Title: Bone marrow proteoglycan (Prg2) in Rattus norvegicus [Q63189]

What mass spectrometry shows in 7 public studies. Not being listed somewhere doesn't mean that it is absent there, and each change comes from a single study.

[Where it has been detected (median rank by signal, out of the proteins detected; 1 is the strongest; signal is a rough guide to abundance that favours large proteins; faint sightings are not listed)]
- biotube graft	rank 270 of 1600 (1 study)
- colon	rank 840 of 1800 (1 study)
- glomerulus	rank 2200 of 6200 (1 study)
- thymus	rank 2000 of 3800 (1 study)

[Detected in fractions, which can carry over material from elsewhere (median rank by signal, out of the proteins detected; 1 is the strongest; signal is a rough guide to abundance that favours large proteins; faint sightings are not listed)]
- spleen, extracellular matrix extract	rank 46 of 480 (1 study)

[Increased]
- liver microsomal fraction of adult male Wistar rats; morphine (10 mg/kg daily, 10 days) vs saline control: 2.6x (n=3)

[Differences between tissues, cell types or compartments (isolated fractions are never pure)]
- femoral bone tissue of rats; defect callus with scaffold vs contralateral bone, non-diabetic rats, 21 days: 2.7x lower (n=4)
- femoral bone tissue of rats; defect callus with scaffold vs contralateral bone, diabetic rats, 21 days: 2.3x lower (n=4)